# Homo sapiens MATK, Megakaryocyte-associated tyrosine-protein kinase

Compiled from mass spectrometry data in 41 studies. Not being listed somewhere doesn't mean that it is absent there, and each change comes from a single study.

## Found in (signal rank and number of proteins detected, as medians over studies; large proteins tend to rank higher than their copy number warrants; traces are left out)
- TEX cells: #1500 of 6800 (1 study)
- THP-1 macrophages (Homo sapiens with Vaccinia virus): #1600 of 7200 (1 study)
- HL-60 cells: #2100 of 5700 (3 studies, 1800 to 2300)
- monocyte-derived macrophages: #2200 of 5700 (5 studies, 1600 to 3900)
- PLB-985 cells: #2400 of 5900 (1 study)
- ME-1 cells: #2400 of 5800 (1 study)
- iPSC-derived macrophages: #2700 of 6100 (2 studies, 1300 to 4000)
- KG-1 cells: #2700 of 6000 (1 study)
- microglia: #3200 of 7200 (1 study)
- Kasumi-1 cells: #2500 of 4500 (3 studies, 1800 to 2600)
- SIG-M5 cells: #2900 of 5800 (1 study)
- lymphoma cell lines: #3800 of 9100 (1 study)
- MV4-11 cells: #3300 of 6300 (4 studies, 1700 to 4900)
- KBM-7 cells: #3600 of 7500 (1 study)
- prefrontal cortex: #3900 of 8500 (1 study)
- OCI-AML5 cells: #3300 of 5900 (1 study)
- MOLM-13 cells: #3700 of 7600 (2 studies, 3100 to 4300)
- K562 cells: #3900 of 8200 (3 studies, 1500 to 5100)
- EOL-1 cells: #3400 of 5900 (1 study)
- CD4+ T cells: #3900 of 7700 (1 study)
- SKM-1 cells: #3600 of 6000 (1 study)
- Flp-In T-REx 293 cells: #4300 of 8300 (1 study)
- mobilized peripheral blood CD34+ cells: #5000 of 8300 (1 study)
- iPSC-derived cardiomyocytes: #5800 of 11000 (1 study)
- fibroblasts: #4700 of 6800 (1 study)
- leukemic stem/progenitor cells: #5400 of 7800 (1 study)

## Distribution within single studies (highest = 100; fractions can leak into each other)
- LCC2 cells 100, HCC1954 cells 48, MCF7 cells 46, HCC1937 cells 36, down to HCC1187 cells 26
- MDA-MB-157 cells 100, BT-20 cells 94, MCF7 cells 79, HCC1143 cells 71, down to T47D cells 35
- HL-60 cells 100, ME-1 cells 76, MV4-11 cells 75, PLB-985 cells 72, down to THP-1 cells 10
- TALL-104 cells 100, MHH-CALL-2 cells 70, MOLT-16 cells 52, P30-OHKUBO cells 50, down to RPMI-8402 cells 1
- NOMO-1 cells 100, MOLM-16 cells 45, K562 cells 32

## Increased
- gemcitabine plus JNK-IN-8 vs gemcitabine alone, in human A375 melanoma cells: 2.1-fold (n=3)
- EBV infection (4 days) vs uninfected, in primary B cells isolated from human peripheral blood and cultured: 2.6-fold (n=3)
- EBV infection (7 days) vs uninfected, in primary B cells isolated from human peripheral blood and cultured: 3-fold (n=3)
- CAF-induced MDSC vs immature dendritic cells, in monocyte-derived myeloid cells from healthy human blood donors: 2.4-fold (n=3)

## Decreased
- 14 days on 2D polystyrene vs day 0, in CD34-positive hematopoietic stem cells from mobilized peripheral blood of healthy donors, expanded in vitro: 1.8-fold (n=4)
- acetaminophen vs DMSO vehicle, in human HepG2 hepatoma cells: 1.6-fold (n=3)
- diclofenac vs DMSO vehicle, in human HepG2 hepatoma cells: 1.5-fold (n=3)
- venetoclax-azacitidine resistant subline vs parental, in human HL-60 acute myeloid leukemia cells: 2.9-fold (n=4)
- IFNγ plus LPS (48 h) vs untreated, in macrophages differentiated from human induced pluripotent stem cells: 4.6-fold (n=3)
- IFNγ plus LPS vs IL-4 (48 h), in macrophages differentiated from human induced pluripotent stem cells: 5.2-fold (n=3)
- day 3 of neuronal differentiation vs undifferentiated iPSCs, in human KOLF2.1J iPSCs differentiated into neurons in culture: quantified only in day 0 (n=5)
- long-term estrogen-deprived (LTED) cells in their own estrogen-free medium vs parental cells in normal medium, in human MCF7 breast cancer cells: 2.5-fold (n=3)
- 100 nM crenolanib vs DMSO control, in human MOLM-14 acute myeloid leukemia cells: 1.4-fold (n=3)

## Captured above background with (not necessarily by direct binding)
- NUDT5-3xFlag pull-down vs untagged control pull-down, in anti-FLAG pull-downs from human HEK293T cells: 3-fold (n=3, technical repeats)
- EVI1 IP vs IgG IP, in 4x PLDLS cells, in anti-EVI1 immunoprecipitates from nuclear lysates of human MUTZ3 cells vs IgG control immunoprecipitates from nuclear lysates of human MUTZ3 cells: 2.5-fold (n=3)
- 1 µM XO44 probe vs no probe (DMSO only), in XO44 probe pull-downs from human MV4-11 cells: quantified only in Probe only (n=2)